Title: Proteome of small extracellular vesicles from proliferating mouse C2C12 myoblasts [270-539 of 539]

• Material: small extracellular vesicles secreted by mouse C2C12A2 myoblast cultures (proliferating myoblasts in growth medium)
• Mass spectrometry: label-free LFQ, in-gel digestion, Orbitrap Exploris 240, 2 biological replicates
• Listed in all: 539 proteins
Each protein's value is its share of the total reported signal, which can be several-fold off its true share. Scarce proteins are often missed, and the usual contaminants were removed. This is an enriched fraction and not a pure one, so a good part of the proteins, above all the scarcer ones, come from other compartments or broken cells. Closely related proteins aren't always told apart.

Psmd7: 170 ppm, found in 1 of 2; Actr2: 160 ppm, usual location: cytoplasm and cytoskeleton; Actr1b: 160 ppm, found in 1 of 2, usual location: cytoplasm and cytoskeleton; Aldoc: 160 ppm; Pnp: 160 ppm, found in 1 of 2, usual location: cytoplasm; Cnn2: 160 ppm; Gars1: 160 ppm, usual location: cytoplasm and mitochondrion; Slc44a2: 150 ppm, found in 1 of 2, usual location: cell membrane and mitochondrion; Plod1: 150 ppm, found in 1 of 2, usual location: rough endoplasmic reticulum membrane; Adgre5: 150 ppm, found in 1 of 2, usual location: cell membrane and secreted; Nras: 150 ppm, found in 1 of 2, usual location: cell membrane and Golgi; Rpl11: 150 ppm, found in 1 of 2, usual location: nucleus and nucleolus; Coro1a: 150 ppm, usual location: cytoplasm and cytoskeleton; St13: 150 ppm, found in 1 of 2, usual location: cytoplasm; Rab10: 140 ppm, found in 1 of 2, usual location: cytoplasmic vesicle membrane and Golgi; Tfrc: 140 ppm, usual location: cell membrane and melanosome; Aldh1l1: 140 ppm, found in 1 of 2, usual location: cytoplasm and cytosol.
Rps20: 140 ppm, found in 1 of 2, usual location: cytoplasm; Sri: 140 ppm, found in 1 of 2, usual location: cytoplasm and sarcoplasmic reticulum membrane; Psmb7: 140 ppm, found in 1 of 2, usual location: cytoplasm and nucleus; Nradd: 140 ppm, found in 1 of 2, usual location: cell membrane and nucleus; Rsu1: 140 ppm; Serpine1: 140 ppm, found in 1 of 2, usual location: secreted; Rplp2: 140 ppm, found in 1 of 2; Glo1: 130 ppm, found in 1 of 2; Kctd10: 130 ppm, found in 1 of 2, usual location: nucleus; Slc2a1: 130 ppm, found in 1 of 2, usual location: cell membrane and photoreceptor inner segment; Cops8: 130 ppm, found in 1 of 2, usual location: cytoplasm and nucleus; Rps24: 130 ppm, found in 1 of 2, usual location: cytoplasm and nucleus; Ywhag: 130 ppm, usual location: cytoplasm and cytosol; Ttn: 130 ppm, usual location: cytoplasm and nucleus; Fasn: 130 ppm, usual location: cytoplasm and melanosome; Psmd13: 130 ppm, found in 1 of 2; Cacna2d1: 130 ppm, usual location: membrane and cell membrane.
Ist1: 130 ppm, usual location: cytoplasmic vesicle and cytoplasm; Rpl12: 130 ppm, found in 1 of 2, usual location: cytoplasm; Vps37b: 120 ppm, usual location: late endosome membrane; Ggh: 120 ppm, usual location: secreted and extracellular space; Mapk3: 120 ppm, usual location: cytoplasm and nucleus; Rps7: 120 ppm, found in 1 of 2, usual location: cytoplasm and cytoskeleton; Ywhaq: 120 ppm, found in 1 of 2, usual location: cytoplasm; Abhd14b: 120 ppm, found in 1 of 2, usual location: cytoplasm and nucleus; Pygb: 120 ppm, found in 1 of 2; Slc39a10: 120 ppm, found in 1 of 2, usual location: cell membrane and apical cell membrane; Prss23: 120 ppm, found in 1 of 2, usual location: secreted; Rgn: 110 ppm, found in 1 of 2, usual location: cytoplasm; Rab6a/Rab6b: 110 ppm, found in 1 of 2, usual location: Golgi and cytoplasmic vesicle; Tubb6: 110 ppm, found in 1 of 2, usual location: cytoplasm and cytoskeleton; Hnrnpk: 110 ppm, usual location: cytoplasm and nucleus; Plscr1: 110 ppm, found in 1 of 2, usual location: cell membrane and nucleus; Kif17: 110 ppm, usual location: cytoplasm and cytoskeleton.
Rpl7a: 110 ppm, found in 1 of 2, usual location: cytoplasm; Vat1: 110 ppm, found in 1 of 2, usual location: cytoplasm and mitochondrion; Anpep: 110 ppm, found in 1 of 2, usual location: cell membrane; Eif3e: 110 ppm, usual location: cytoplasm and nucleus; Capns1: 110 ppm, usual location: cytoplasm and cell membrane; Rrm1: 110 ppm, found in 1 of 2, usual location: cytoplasm; Flnc: 110 ppm, found in 1 of 2, usual location: cytoplasm and membrane; Rras: 100 ppm, found in 1 of 2, usual location: cell membrane; Cd81: 100 ppm, found in 1 of 2, usual location: cell membrane and basolateral cell membrane; Itgav: 100 ppm, found in 1 of 2, usual location: cell membrane and cell junction; Agrn: 100 ppm, found in 1 of 2, usual location: synapse and cell membrane; Serpinh1: 100 ppm, found in 1 of 2, usual location: endoplasmic reticulum; Ruvbl1: 100 ppm, found in 1 of 2, usual location: nucleus and nucleoplasm; Ddah2: 100 ppm, found in 1 of 2, usual location: cytoplasm and mitochondrion; Dynll1/Dynll2: 100 ppm, found in 1 of 2, usual location: cytoplasm and cytoskeleton; Vamp8: 100 ppm, found in 1 of 2, usual location: lysosome and late endosome membrane; Itga6: 100 ppm, found in 1 of 2, usual location: cell membrane.
Ppib: 100 ppm, found in 1 of 2, usual location: endoplasmic reticulum and melanosome; Lims1/Lims2: 100 ppm, found in 1 of 2, usual location: cell junction and focal adhesion; Gfpt1: 99 ppm; Lgals3: 98 ppm, usual location: cytoplasm and nucleus; Psmd14: 98 ppm, found in 1 of 2; Pfkm: 96 ppm, found in 1 of 2, usual location: cytoplasm and cell projection; Slc1a4: 96 ppm, found in 1 of 2, usual location: membrane and melanosome; Arpc2: 95 ppm, found in 1 of 2, usual location: cytoplasm and cytoskeleton; Alcam: 94 ppm, found in 1 of 2, usual location: cell membrane and cell projection; Qsox1: 94 ppm, found in 1 of 2, usual location: Golgi and secreted; Eif2s1: 92 ppm, found in 1 of 2, usual location: cytoplasm and stress granule; Nckap1: 92 ppm, found in 1 of 2, usual location: cell membrane and cell projection; Rps19: 91 ppm, found in 1 of 2, usual location: cytoplasm and nucleus; Aldh8a1: 91 ppm, found in 1 of 2, usual location: cytoplasm; Gstp1: 89 ppm, found in 1 of 2, usual location: cytoplasm and mitochondrion; Cdc42: 89 ppm, found in 1 of 2, usual location: cell membrane and midbody; Cntn1: 86 ppm, found in 1 of 2, usual location: cell membrane.
Cryab: 85 ppm, found in 1 of 2, usual location: cytoplasm and cytosol; Pgam1: 83 ppm, found in 1 of 2; Rab2a: 83 ppm, found in 1 of 2, usual location: endoplasmic reticulum and melanosome; Sar1b: 81 ppm, found in 1 of 2, usual location: endoplasmic reticulum and Golgi; Col4a1: 80 ppm, found in 1 of 2, usual location: secreted and extracellular space; Gpc6: 80 ppm, usual location: cell membrane and secreted; Sptbn1: 79 ppm, found in 1 of 2, usual location: cytoplasm and cytoskeleton; Ctnna1: 78 ppm, found in 1 of 2, usual location: cytoplasm and cytoskeleton; Rab27b: 78 ppm, usual location: membrane and late endosome; Csnk2a1: 77 ppm, found in 1 of 2, usual location: nucleus; Rab1a: 77 ppm, found in 1 of 2, usual location: Golgi and endoplasmic reticulum; Trim47: 76 ppm, usual location: cytoplasm and nucleus; Vps35: 76 ppm, usual location: cytoplasm and membrane; Ywhab: 75 ppm, usual location: cytoplasm and melanosome; Ipo5: 75 ppm, found in 1 of 2, usual location: cytoplasm and nucleus; Esd: 74 ppm, found in 1 of 2, usual location: cytoplasm and cytoplasmic vesicle; Ube2m: 74 ppm, found in 1 of 2.
Anxa4: 74 ppm, usual location: zymogen granule membrane; Psmc4: 72 ppm, usual location: cytoplasm and nucleus; Iars1: 72 ppm, found in 1 of 2, usual location: cytoplasm and cytosol; Chmp4b: 71 ppm, found in 1 of 2, usual location: cytoplasm and cytosol; Rab14: 70 ppm, found in 1 of 2, usual location: recycling endosome and early endosome membrane; Nbeal2: 69 ppm, usual location: endoplasmic reticulum; Nans: 69 ppm, found in 1 of 2, usual location: cytoplasm; Flot1: 68 ppm, found in 1 of 2, usual location: cell membrane and endosome; Loxl4: 67 ppm, found in 1 of 2, usual location: secreted and extracellular space; Rpl13: 67 ppm, found in 1 of 2, usual location: cytoplasm; Tcp1: 67 ppm, usual location: cytoplasm and cytosol; Cct7: 67 ppm, found in 1 of 2, usual location: cytoplasm; Clic4: 67 ppm, usual location: cytoplasm and cytoskeleton; Dync1li1: 66 ppm, found in 1 of 2, usual location: cytoplasm and chromosome; Rab31: 66 ppm, found in 1 of 2, usual location: early endosome and Golgi; Vps4b: 66 ppm, found in 1 of 2, usual location: late endosome membrane; Mpo: 66 ppm, found in 1 of 2, usual location: lysosome.
Ecm1: 65 ppm, found in 1 of 2, usual location: secreted and extracellular space; Gnaq: 65 ppm, found in 1 of 2, usual location: cell membrane and Golgi; Cd44: 65 ppm, found in 1 of 2, usual location: cell membrane and cell projection; Dnaja2: 64 ppm, found in 1 of 2, usual location: membrane; Slc44a1: 64 ppm, found in 1 of 2, usual location: cell membrane and mitochondrion; Prdx6: 64 ppm, found in 1 of 2, usual location: cytoplasm and lysosome; Tpt1: 63 ppm, found in 1 of 2, usual location: cytoplasm; Mvp: 62 ppm, found in 1 of 2, usual location: cytoplasm and nucleus; Copa: 60 ppm, usual location: cytoplasm and Golgi; Epha2: 60 ppm, found in 1 of 2, usual location: cell membrane and cell projection; Atp1a1: 59 ppm, found in 1 of 2, usual location: cell membrane and basolateral cell membrane; Pebp1: 58 ppm, found in 1 of 2, usual location: cytoplasm; Rap2b: 58 ppm, found in 1 of 2, usual location: recycling endosome membrane; Gsta1/Gsta4/Gsta2: 57 ppm, found in 1 of 2; Lgalsl: 56 ppm, found in 1 of 2; Rpl9: 56 ppm, found in 1 of 2, usual location: cytoplasm; Tmed10: 54 ppm, found in 1 of 2, usual location: endoplasmic reticulum and Golgi.
Col5a1: 54 ppm, found in 1 of 2, usual location: secreted and extracellular space; Bmp1: 54 ppm, found in 1 of 2, usual location: Golgi and secreted; Fscn1: 54 ppm, found in 1 of 2, usual location: cytoplasm and cytosol; Mat2b: 54 ppm, found in 1 of 2; Slc38a2: 53 ppm, found in 1 of 2, usual location: cell membrane; Myh3: 53 ppm, found in 1 of 2, usual location: cytoplasm and myofibril; Rhog: 53 ppm, found in 1 of 2, usual location: cell membrane; Ext1: 52 ppm, found in 1 of 2, usual location: Golgi and endoplasmic reticulum; Tbcd: 52 ppm, found in 1 of 2, usual location: cell junction and tight junction; Gpx1: 50 ppm, found in 1 of 2, usual location: cytoplasm and mitochondrion; Csad: 50 ppm, found in 1 of 2; Mbtps1: 50 ppm, usual location: endoplasmic reticulum and Golgi; Ppp2r1a: 50 ppm, usual location: cytoplasm and nucleus; Des: 49 ppm, found in 1 of 2, usual location: cytoplasm and myofibril; Mvb12b: 48 ppm, found in 1 of 2, usual location: endosome and late endosome membrane; Rpl23: 48 ppm, found in 1 of 2, usual location: cytoplasm; Napa: 47 ppm, found in 1 of 2, usual location: cell membrane.
Fhl1: 47 ppm, found in 1 of 2, usual location: cytoplasm and nucleus; Slc29a1: 46 ppm, found in 1 of 2, usual location: basolateral cell membrane and apical cell membrane; Tagap: 46 ppm, found in 1 of 2; Psmc3: 44 ppm, usual location: cytoplasm and nucleus; Cct6a: 44 ppm, found in 1 of 2, usual location: cytoplasm; Ddah1: 44 ppm, found in 1 of 2; Csnk2b: 44 ppm, found in 1 of 2, usual location: nucleus; Kif5b: 44 ppm, found in 1 of 2, usual location: cytoplasm and cytoskeleton; Loxl3: 44 ppm, found in 1 of 2, usual location: secreted and extracellular space; Elob: 43 ppm, found in 1 of 2, usual location: nucleus; Cndp2: 43 ppm, found in 1 of 2, usual location: cytoplasm; Srl: 43 ppm, found in 1 of 2, usual location: sarcoplasmic reticulum lumen and sarcoplasmic reticulum membrane; Pip4k2a/Pip4k2b: 43 ppm, found in 1 of 2, usual location: cell membrane and nucleus; Slc7a1: 43 ppm, found in 1 of 2, usual location: cell membrane; Ak1: 43 ppm, found in 1 of 2, usual location: cytoplasm; Eif4a2: 42 ppm, found in 1 of 2; Cyb5r3: 42 ppm, usual location: endoplasmic reticulum and mitochondrion.
Arhgdia: 41 ppm, found in 1 of 2, usual location: cytoplasm; Rpl15: 40 ppm, found in 1 of 2, usual location: cytoplasm; Psmc6: 39 ppm, usual location: cytoplasm and nucleus; Ap2b1: 39 ppm, found in 1 of 2, usual location: cell membrane and membrane; Prps1/Prps2: 38 ppm, found in 1 of 2; Rack1: 38 ppm, found in 1 of 2, usual location: cell membrane and cytoplasm; Matn2: 38 ppm, found in 1 of 2, usual location: secreted; Plau: 38 ppm, found in 1 of 2, usual location: secreted; Fstl1: 38 ppm, found in 1 of 2, usual location: secreted; Emilin1: 36 ppm, found in 1 of 2, usual location: secreted and extracellular space; Blmh: 35 ppm, found in 1 of 2, usual location: cytoplasm and cytoplasmic granule; Ace: 34 ppm, found in 1 of 2, usual location: cell membrane and cytoplasm; Ipo7: 34 ppm, found in 1 of 2, usual location: cytoplasm and nucleus; Acp1: 34 ppm, found in 1 of 2, usual location: cytoplasm; Tpm2/Tpm1/Tpm3: 33 ppm, found in 1 of 2, usual location: cytoplasm and cytoskeleton; Actr1a: 33 ppm, found in 1 of 2, usual location: cytoplasm and cytoskeleton; Kctd12: 33 ppm, found in 1 of 2, usual location: presynaptic cell membrane and postsynaptic cell membrane.
Nap1l4: 33 ppm, found in 1 of 2, usual location: nucleus and cytoplasm; Actn4: 33 ppm, found in 1 of 2, usual location: nucleus and cytoplasm; Eva1b: 32 ppm, found in 1 of 2, usual location: membrane; Col15a1: 32 ppm, found in 1 of 2, usual location: secreted and extracellular space; Cad: 32 ppm, found in 1 of 2, usual location: cytoplasm and nucleus; Haao: 31 ppm, found in 1 of 2, usual location: cytoplasm and cytosol; Anxa3: 31 ppm, found in 1 of 2; Fkbp1a: 31 ppm, found in 1 of 2, usual location: cytoplasm and cytosol; Sult1d1: 30 ppm, found in 1 of 2, usual location: cytoplasm; Atp1b3: 30 ppm, found in 1 of 2, usual location: apical cell membrane and basolateral cell membrane; Farp1: 30 ppm, found in 1 of 2, usual location: cell membrane and synapse; Stx7: 30 ppm, found in 1 of 2, usual location: early endosome membrane; Sbds: 29 ppm, found in 1 of 2, usual location: cytoplasm and nucleus; Oit3: 29 ppm, found in 1 of 2, usual location: nucleus; Psmd12: 29 ppm, found in 1 of 2; Plekhb2: 27 ppm, found in 1 of 2, usual location: recycling endosome membrane; Cap1: 27 ppm, found in 1 of 2, usual location: cell membrane.
Etfa: 27 ppm, found in 1 of 2, usual location: mitochondrion; Atp6v1a: 27 ppm, found in 1 of 2, usual location: cytoplasm and cytosol; Cmbl: 26 ppm, found in 1 of 2, usual location: cytoplasm and cytosol; Chad: 26 ppm, found in 1 of 2, usual location: secreted and extracellular space; Anxa11: 25 ppm, found in 1 of 2, usual location: cytoplasm and melanosome; Gna11: 25 ppm, found in 1 of 2, usual location: cell membrane and cytoplasm; Tinagl1: 25 ppm, found in 1 of 2, usual location: secreted; Fap: 25 ppm, found in 1 of 2, usual location: cell surface and cell membrane; Tspan14: 25 ppm, found in 1 of 2, usual location: cell membrane; Hprt1: 25 ppm, found in 1 of 2, usual location: cytoplasm; Slc16a11: 25 ppm, found in 1 of 2, usual location: endoplasmic reticulum and cell membrane; Slc16a1: 24 ppm, found in 1 of 2, usual location: cell membrane and basolateral cell membrane; Gmppa: 24 ppm, found in 1 of 2, usual location: cytoplasm; Lars1: 24 ppm, found in 1 of 2, usual location: cytoplasm; Golga7: 24 ppm, found in 1 of 2, usual location: Golgi; Mapk1: 23 ppm, found in 1 of 2, usual location: cytoplasm and cytoskeleton; Capzb: 23 ppm, found in 1 of 2, usual location: cytoplasm and cytoskeleton.
Vars1: 23 ppm; Pkhd1l1: 22 ppm, found in 1 of 2, usual location: membrane and cell projection; Fmod: 20 ppm, found in 1 of 2, usual location: secreted and extracellular space; Srm: 20 ppm, found in 1 of 2; Pfas: 19 ppm, found in 1 of 2, usual location: cytoplasm; Cops6: 19 ppm, found in 1 of 2, usual location: cytoplasm and nucleus; Flot2: 19 ppm, found in 1 of 2, usual location: cell membrane and membrane; P4hb: 19 ppm, found in 1 of 2, usual location: endoplasmic reticulum and melanosome; Aldh1a7: 18 ppm, found in 1 of 2, usual location: cytoplasm; Cpne3: 17 ppm, found in 1 of 2, usual location: nucleus and cytoplasm; Brox: 16 ppm, found in 1 of 2, usual location: nucleus; Adprh: 15 ppm, found in 1 of 2; Slc5a3: 15 ppm, found in 1 of 2, usual location: apical cell membrane and basolateral cell membrane; Man2b1: 15 ppm, found in 1 of 2, usual location: lysosome; Gja1: 14 ppm, found in 1 of 2, usual location: cell membrane and cell junction; Neo1: 13 ppm, found in 1 of 2, usual location: cell membrane; Epb41l2: 13 ppm, found in 1 of 2, usual location: cytoplasm and cytoskeleton.
Pdgfrb: 13 ppm, found in 1 of 2, usual location: cell membrane and cytoplasmic vesicle; Tubb4a: 13 ppm, found in 1 of 2, usual location: cytoplasm and cytoskeleton; Cops2: 11 ppm, usual location: cytoplasm and nucleus; Aebp1: 11 ppm, found in 1 of 2, usual location: secreted and cytoplasm; Epb41l3: 11 ppm, found in 1 of 2, usual location: cytoplasm and cytoskeleton; Pak2/Pak3/Pak1: 11 ppm, found in 1 of 2, usual location: cytoplasm and nucleus; Vps25: 9.9 ppm, found in 1 of 2, usual location: cytoplasm and endosome membrane; Cct8: 8.8 ppm, found in 1 of 2, usual location: cytoplasm and cytoskeleton; Skic8: 8.4 ppm, found in 1 of 2, usual location: nucleus and cytoplasm; Itga2: 8.2 ppm, found in 1 of 2, usual location: membrane; Atp2b1: 8.2 ppm, found in 1 of 2, usual location: cell membrane and basolateral cell membrane; Gnpnat1: 8 ppm, found in 1 of 2, usual location: Golgi and endosome membrane; Psmd6: 7.4 ppm, found in 1 of 2; Ano6: 6.8 ppm, found in 1 of 2, usual location: cell membrane; Lpl: 6.8 ppm, found in 1 of 2, usual location: cell membrane and secreted; Hspd1: 6.4 ppm, found in 1 of 2, usual location: mitochondrion; Vps37c: 6.1 ppm, found in 1 of 2, usual location: late endosome membrane.
Unc5b: 6 ppm, found in 1 of 2, usual location: cell membrane and membrane raft; Nrp1: 5.9 ppm, found in 1 of 2, usual location: mitochondrion and cell membrane; Hspa1l: 5.7 ppm, found in 1 of 2; Gstz1: 5.5 ppm, found in 1 of 2, usual location: cytoplasm; Psmc1: 4.9 ppm, found in 1 of 2, usual location: cytoplasm and nucleus; Rab4a/Rab4b: 4.9 ppm, found in 1 of 2, usual location: membrane and cytoplasm; Ckm: 3.9 ppm, found in 1 of 2, usual location: cytoplasm; Rtn4: 3.4 ppm, found in 1 of 2, usual location: endoplasmic reticulum and cell membrane; Gng2: 3.3 ppm, found in 1 of 2, usual location: cell membrane; Gsdma2/Gsdma/Gsdma3: 3 ppm, found in 1 of 2, usual location: cytoplasm and perinuclear region; Kirrel1: 2.9 ppm, found in 1 of 2, usual location: cell membrane; Vwa1: 2.4 ppm, found in 1 of 2, usual location: secreted and extracellular space; Nudcd2: 1.9 ppm, found in 1 of 2, usual location: chromosome and centromere; Ttyh3: 1.3 ppm, found in 1 of 2, usual location: cell membrane; Wdfy3: 1.2 ppm, found in 1 of 2, usual location: nucleus and cytoplasm.